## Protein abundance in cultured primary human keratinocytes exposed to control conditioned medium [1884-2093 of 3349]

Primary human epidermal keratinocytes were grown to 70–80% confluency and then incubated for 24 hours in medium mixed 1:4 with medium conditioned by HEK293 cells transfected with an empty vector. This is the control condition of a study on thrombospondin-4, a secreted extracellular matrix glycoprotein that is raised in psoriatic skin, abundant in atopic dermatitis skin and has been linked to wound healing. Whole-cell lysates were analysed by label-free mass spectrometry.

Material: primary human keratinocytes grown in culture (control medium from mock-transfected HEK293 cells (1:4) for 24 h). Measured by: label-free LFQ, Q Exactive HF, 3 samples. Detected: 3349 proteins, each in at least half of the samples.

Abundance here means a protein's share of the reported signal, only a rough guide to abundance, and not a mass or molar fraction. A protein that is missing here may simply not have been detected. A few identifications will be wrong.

| gene | description | amount (ppm) |
| --- | --- | --- |
| LRBA | Lipopolysaccharide-responsive and beige-like anchor protein | 70 |
| EFNB1 | Ephrin-B1 | 70 |
| DYNLL2 | Dynein light chain 2, cytoplasmic | 70 |
| CDK6 | Cyclin-dependent kinase 6 | 70 |
| AP1M1 | AP-1 complex subunit mu-1 | 70 |
| CORO7/PAM16 | Coronin-7 | 69 |
| NUP205 | Nuclear pore complex protein Nup205 | 69 |
| GALNT2 | Polypeptide N-acetylgalactosaminyltransferase 2 | 69 |
| STK3 | Serine/threonine-protein kinase 3 | 69 |
| NRDC | Nardilysin | 69 |
| RBM25 | RNA-binding protein 25 | 69 |
| NT5DC1 | 5'-nucleotidase domain-containing protein 1 | 69 |
| CHD4 | Chromodomain-helicase-DNA-binding protein 4 | 69 |
| DARS2 | Aspartate--tRNA ligase, mitochondrial | 69 |
| COPS7A | COP9 signalosome complex subunit 7a | 69 |
| GABARAP/GABARAPL1 | Gamma-aminobutyric acid receptor-associated protein | 69 |
| S100A9 | Protein S100-A9 | 69 |
| PARVA | Alpha-parvin | 69 |
| PPIC | Peptidyl-prolyl cis-trans isomerase C | 69 |
| FN1 | Fibronectin | 69 |
| ACSS2 | Acetyl-coenzyme A synthetase, cytoplasmic | 69 |
| KLHL34 | Kelch-like protein 34 | 68 |
| CISD2 | CDGSH iron-sulfur domain-containing protein 2 | 68 |
| CHMP5 | Charged multivesicular body protein 5 | 68 |
| DCTN4 | Dynactin subunit 4 | 68 |
| NECAP2 | Adaptin ear-binding coat-associated protein 2 | 68 |
| MAGED2 | Melanoma-associated antigen D2 | 68 |
| ATL2 | Atlastin-2 | 68 |
| AGPAT5 | 1-acyl-sn-glycerol-3-phosphate acyltransferase epsilon | 68 |
| VAC14 | Protein VAC14 homolog | 68 |
| SLC25A4 | ADP/ATP translocase 1 | 68 |
| SLC35A4 | SLC35A4 upstream open reading frame protein | 68 |
| STAT6 | Signal transducer and activator of transcription 6 | 68 |
| ATXN10 | Ataxin-10 | 67 |
| MMP14 | Matrix metalloproteinase-14 | 67 |
| SH3KBP1 | SH3 domain-containing kinase-binding protein 1 | 67 |
| PRPSAP2 | Phosphoribosyl pyrophosphate synthase-associated protein 2 | 67 |
| CZIB | CXXC motif containing zinc binding protein | 67 |
| IDH3G | Isocitrate dehydrogenase [NAD] subunit gamma, mitochondrial | 67 |
| ACSL4 | Long-chain-fatty-acid--CoA ligase 4 | 67 |
| DPM1 | Dolichol-phosphate mannosyltransferase subunit 1 | 67 |
| SRC | Proto-oncogene tyrosine-protein kinase Src | 67 |
| SF3B5 | Splicing factor 3B subunit 5 | 67 |
| ILVBL | 2-hydroxyacyl-CoA lyase 2 | 67 |
| STAMBP | STAM-binding protein | 67 |
| SOAT1 | Sterol O-acyltransferase 1 | 67 |
| HAGH | Hydroxyacylglutathione hydrolase, mitochondrial | 67 |
| TUBGCP2 | Gamma-tubulin complex component 2 | 67 |
| NAPG | Gamma-soluble NSF attachment protein | 66 |
| ATP6V1G1 | V-type proton ATPase subunit G 1 | 66 |
| LEMD2 | LEM domain-containing protein 2 | 66 |
| NUP58 | Nucleoporin p58/p45 | 66 |
| SLC9A1 | Sodium/hydrogen exchanger 1 | 66 |
| G3BP2 | Ras GTPase-activating protein-binding protein 2 | 66 |
| DNAJC7 | DnaJ homolog subfamily C member 7 | 66 |
| SZRD1 | SUZ RNA-binding domain-containing | 66 |
| PPID | Peptidyl-prolyl cis-trans isomerase D | 66 |
| EFEMP1 | EGF-containing fibulin-like extracellular matrix protein 1 | 66 |
| RWDD4 | RWD domain-containing protein 4 | 66 |
| SEH1L | Nucleoporin SEH1 | 66 |
| SCO2 | Protein SCO2 homolog, mitochondrial | 66 |
| PLAU | Urokinase-type plasminogen activator | 66 |
| EMC8 | ER membrane protein complex subunit 8 | 66 |
| NLN | Neurolysin, mitochondrial | 66 |
| SERPINB8 | Serpin B8 | 66 |
| KIF13A | Kinesin-like protein KIF13A | 66 |
| PLOD1 | Procollagen-lysine,2-oxoglutarate 5-dioxygenase 1 | 65 |
| COPS7B | COP9 signalosome complex subunit 7b | 65 |
| PAIP1 | Polyadenylate-binding protein-interacting protein 1 | 65 |
| RETSAT | All-trans-retinol 13,14-reductase | 65 |
| SELENOF | Selenoprotein F | 65 |
| NDUFB4 | NADH dehydrogenase [ubiquinone] 1 beta subcomplex subunit 4 | 65 |
| YIPF5 | Protein YIPF5 | 65 |
| AP2M1 | AP-2 complex subunit mu | 65 |
| MAPK3 | Mitogen-activated protein kinase 3 | 65 |
| PPP2CB | Serine/threonine-protein phosphatase 2A catalytic subunit beta isoform | 65 |
| STK39 | STE20/SPS1-related proline-alanine-rich protein kinase | 65 |
| ARL2 | ADP-ribosylation factor-like protein 2 | 65 |
| IPO9 | Importin-9 | 64 |
| GIGYF2 | GRB10-interacting GYF protein 2 | 64 |
| ARMT1 | Damage-control phosphatase ARMT1 | 64 |
| TMEM70 | Transmembrane protein 70, mitochondrial | 64 |
| ASPH | Aspartyl/asparaginyl beta-hydroxylase | 64 |
| PEX14 | Peroxisomal membrane protein PEX14 | 64 |
| AGFG1 | Arf-GAP domain and FG repeat-containing protein 1 | 64 |
| AP1S1 | AP-1 complex subunit sigma-1A | 64 |
| NFU1 | NFU1 iron-sulfur cluster scaffold homolog, mitochondrial | 64 |
| GFM1 | Elongation factor G, mitochondrial | 64 |
| WDR36 | WD repeat-containing protein 36 | 64 |
| MBOAT7 | Membrane-bound acylglycerophosphatidylinositol O-acyltransferase MBOAT7 | 64 |
| SEC23B | Protein transport protein Sec23B | 63 |
| DEGS1 | Sphingolipid delta(4)-desaturase DES1 | 63 |
| CASP1 | Caspase-1 | 63 |
| NHERF1 | Na(+)/H(+) exchange regulatory cofactor NHE-RF1 | 63 |
| PEPD | Xaa-Pro dipeptidase | 63 |
| GCLM | Glutamate--cysteine ligase regulatory subunit | 63 |
| ANP32E | Acidic leucine-rich nuclear phosphoprotein 32 family member E | 63 |
| DRAP1 | Dr1-associated corepressor | 63 |
| MRPS2 | Small ribosomal subunit protein uS2m | 63 |
| CTSA | Lysosomal protective protein | 63 |
| HOMER3 | Homer protein homolog 3 | 63 |
| NDRG3 | Protein NDRG3 | 63 |
| NAT10 | RNA cytidine acetyltransferase | 63 |
| CHCHD6 | MICOS complex subunit MIC25 | 63 |
| ACIN1 | Apoptotic chromatin condensation inducer in the nucleus | 63 |
| PSTPIP2 | Proline-serine-threonine phosphatase-interacting protein 2 | 63 |
| NOC2L | Nucleolar complex protein 2 homolog | 63 |
| RRAGA/RRAGB | Ras-related GTP-binding protein A | 63 |
| PFAS | Phosphoribosylformylglycinamidine synthase | 63 |
| TRAM1 | Translocating chain-associated membrane protein 1 | 63 |
| POLDIP2 | Polymerase delta-interacting protein 2 | 63 |
| FXR1 | RNA-binding protein FXR1 | 63 |
| AKR1C2 | Aldo-keto reductase family 1 member C2 | 62 |
| MRPS6 | Small ribosomal subunit protein bS6m | 62 |
| SEC23IP | SEC23-interacting protein | 62 |
| CMAS | N-acylneuraminate cytidylyltransferase | 62 |
| USP9X/USP9Y | Ubiquitin carboxyl-terminal hydrolase 9X | 62 |
| GNA11 | Guanine nucleotide-binding protein subunit alpha-11 | 62 |
| PRXL2A | Peroxiredoxin-like 2A | 62 |
| TTC1 | Tetratricopeptide repeat protein 1 | 62 |
| POLR2L | DNA-directed RNA polymerases I, II, and III subunit RPABC5 | 62 |
| NDUFB8 | NADH dehydrogenase [ubiquinone] 1 beta subcomplex subunit 8, mitochondrial | 62 |
| NNT | NAD(P) transhydrogenase, mitochondrial | 62 |
| MYO5A | Unconventional myosin-Va | 62 |
| NCBP1 | Nuclear cap-binding protein subunit 1 | 62 |
| POLR2B | DNA-directed RNA polymerase II subunit RPB2 | 62 |
| BCAT2 | Branched-chain-amino-acid aminotransferase, mitochondrial | 62 |
| FAHD2A/FAHD2B | Oxaloacetate tautomerase FAHD2A, mitochondrial | 62 |
| NUP35 | Nucleoporin NUP35 | 62 |
| RAB22A | Ras-related protein Rab-22A | 62 |
| ARFGAP2 | ADP-ribosylation factor GTPase-activating protein 2 | 62 |
| MPST | 3-mercaptopyruvate sulfurtransferase | 62 |
| AASDHPPT | L-aminoadipate-semialdehyde dehydrogenase-phosphopantetheinyl transferase | 61 |
| NUDCD2 | NudC domain-containing protein 2 | 61 |
| MCM3 | DNA replication licensing factor MCM3 | 61 |
| TASOR | Protein TASOR | 61 |
| GAPVD1 | GTPase-activating protein and VPS9 domain-containing protein 1 | 61 |
| XPO7 | Exportin-7 | 61 |
| TRIP10 | Cdc42-interacting protein 4 | 61 |
| LYPLAL1 | Lysophospholipase-like protein 1 | 61 |
| PTPN23 | Tyrosine-protein phosphatase non-receptor type 23 | 61 |
| ENOPH1 | Enolase-phosphatase E1 | 61 |
| TXNDC9 | Thioredoxin domain-containing protein 9 | 61 |
| FAM98B | Protein FAM98B | 61 |
| PON2 | Serum paraoxonase/arylesterase 2 | 61 |
| SLC2A3/SLC2A14 | Solute carrier family 2, facilitated glucose transporter member 3 | 61 |
| PACSIN3 | Protein kinase C and casein kinase substrate in neurons protein 3 | 61 |
| APOO | MICOS complex subunit MIC26 | 61 |
| PPP1CC | Serine/threonine-protein phosphatase PP1-gamma catalytic subunit | 60 |
| LAMTOR4 | Ragulator complex protein LAMTOR4 | 60 |
| MYH10 | Myosin-10 | 60 |
| RCL1 | RNA 3'-terminal phosphate cyclase-like protein | 60 |
| UBL4A | Ubiquitin-like protein 4A | 60 |
| ITGAV | Integrin alpha-V | 60 |
| RBM14 | RNA-binding protein 14 | 60 |
| NPLOC4 | Nuclear protein localization protein 4 homolog | 60 |
| CEPT1 | Choline/ethanolaminephosphotransferase 1 | 60 |
| PRKAA1 | 5'-AMP-activated protein kinase catalytic subunit alpha-1 | 60 |
| ALG5 | Dolichyl-phosphate beta-glucosyltransferase | 60 |
| DUSP3 | Dual specificity protein phosphatase 3 | 60 |
| FXN | Frataxin, mitochondrial | 60 |
| HARS2 | Histidine--tRNA ligase, mitochondrial | 60 |
| PSMF1 | Proteasome inhibitor PI31 subunit | 60 |
| DRG1 | Developmentally-regulated GTP-binding protein 1 | 59 |
| CRELD2 | Protein disulfide isomerase CRELD2 | 59 |
| SPTLC2 | Serine palmitoyltransferase 2 | 59 |
| TMCO1 | Calcium load-activated calcium channel | 59 |
| SNRNP40 | U5 small nuclear ribonucleoprotein 40 kDa protein | 59 |
| ARFGAP1 | ADP-ribosylation factor GTPase-activating protein 1 | 59 |
| NUDT9 | ADP-ribose pyrophosphatase, mitochondrial | 59 |
| IDE | Insulin-degrading enzyme | 59 |
| NUP54 | Nucleoporin p54 | 59 |
| ZFP36L1 | mRNA decay activator protein ZFP36L1 | 59 |
| NDUFB7 | NADH dehydrogenase [ubiquinone] 1 beta subcomplex subunit 7 | 59 |
| GRB2 | Growth factor receptor-bound protein 2 | 59 |
| MMUT | Methylmalonyl-CoA mutase, mitochondrial | 59 |
| YIF1A | Protein YIF1A | 59 |
| SRSF10 | Serine/arginine-rich splicing factor 10 | 59 |
| GIT2 | ARF GTPase-activating protein GIT2 | 59 |
| ASMTL | Probable bifunctional dTTP/UTP pyrophosphatase/methyltransferase protein | 59 |
| PNPO | Pyridoxine-5'-phosphate oxidase | 58 |
| TATDN1 | Deoxyribonuclease TATDN1 | 58 |
| ATP6V1D | V-type proton ATPase subunit D | 58 |
| NUP62 | Nuclear pore glycoprotein p62 | 58 |
| RBM4/RBM4B | RNA-binding protein 4 | 58 |
| BAG6 | Large proline-rich protein BAG6 | 58 |
| RABAC1 | Prenylated Rab acceptor protein 1 | 58 |
| ATP1B1 | Sodium/potassium-transporting ATPase subunit beta-1 | 58 |
| PAWR | PRKC apoptosis WT1 regulator protein | 58 |
| EIF2B1 | Translation initiation factor eIF2B subunit alpha | 58 |
| BDH2 | Dehydrogenase/reductase SDR family member 6 | 58 |
| PPCS | Phosphopantothenate--cysteine ligase | 58 |
| NENF | Neudesin | 58 |
| DIS3L2 | DIS3-like exonuclease 2 | 58 |
| MMS19 | MMS19 nucleotide excision repair protein homolog | 58 |
| HSPA4L | Heat shock 70 kDa protein 4L | 58 |
| ERLIN1 | Erlin-1 | 58 |
| SDHD | Succinate dehydrogenase [ubiquinone] cytochrome b small subunit, mitochondrial | 58 |
| CLPTM1 | Putative lipid scramblase CLPTM1 | 58 |
| ABCF2 | ATP-binding cassette sub-family F member 2 | 58 |
| ITPKC | Inositol-trisphosphate 3-kinase C | 58 |
| OXA1L | Mitochondrial inner membrane protein OXA1L | 58 |
| C11orf68 | UPF0696 protein C11orf68 | 58 |
| DSC3 | Desmocollin-3 | 57 |
| STRN | Striatin | 57 |
| GCDH | Glutaryl-CoA dehydrogenase, mitochondrial | 57 |
| POMP | Proteasome maturation protein | 57 |
| RBM39 | RNA-binding protein 39 | 57 |
| PLEK2 | Pleckstrin-2 | 57 |
| CNOT1 | CCR4-NOT transcription complex subunit 1 | 57 |